## Mus musculus Slc5a7 – High affinity choline transporter 1

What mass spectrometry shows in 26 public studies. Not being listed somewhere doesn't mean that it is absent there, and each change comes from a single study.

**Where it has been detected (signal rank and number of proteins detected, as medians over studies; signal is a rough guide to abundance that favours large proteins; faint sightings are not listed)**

- frontal cortex; no. 340 of 4200 (1 study)
- GT1-7 cells; no. 710 of 3700 (1 study)
- gonadal white adipocytes; no. 2600 of 7600 (1 study)
- visceral adipose tissue; no. 3300 of 8700 (1 study)
- striatum; no. 3300 of 5700 (5 studies, 3100 to 4000)
- retina; no. 4000 of 7300 (3 studies, 3000 to 4100)
- thalamus; no. 4500 of 8800 (1 study)
- hippocampus; no. 4200 of 7600 (2 studies, 3800 to 4700)
- nucleus accumbens; no. 3600 of 5400 (1 study)
- subcutaneous adipose tissue; no. 4600 of 8700 (1 study)
- cerebral cortex; no. 4800 of 8600 (1 study)
- cortex; no. 4300 of 6700 (1 study)
- brain; no. 4700 of 7900 (6 studies, 3600 to 6600)
- kidney; no. 5700 of 11000 (1 study)

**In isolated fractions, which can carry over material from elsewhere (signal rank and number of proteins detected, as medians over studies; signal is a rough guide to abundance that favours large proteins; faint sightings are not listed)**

- GT1-7 cells, light organelle pellet; no. 450 of 3500 (1 study)
- GT1-7 cells, mitochondria; no. 690 of 3400 (1 study)

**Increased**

- brain of C57BL/6J mice | 4 weeks vs 1 week of age | 1.7× (n=9)
- sciatic nerve of 12-week-old female mice | spared nerve injury vs sham surgery, 7 days after | 1.9× (n=6)
- sciatic nerve of 12-week-old male mice | spared nerve injury vs sham surgery, 7 days after | 2.5× (n=6)

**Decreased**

- cranial motor neurons induced from mouse embryonic stem cells | cyclopiazonic acid (36 h) vs untreated | 1.4× (n=2)

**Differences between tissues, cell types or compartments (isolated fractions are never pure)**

- Mus musculus | cranial vs spinal motor neurons, both untreated at 0 h | 1.6× lower (n=2)
- Mus musculus | liver vs brain | 4.5× lower (n=2)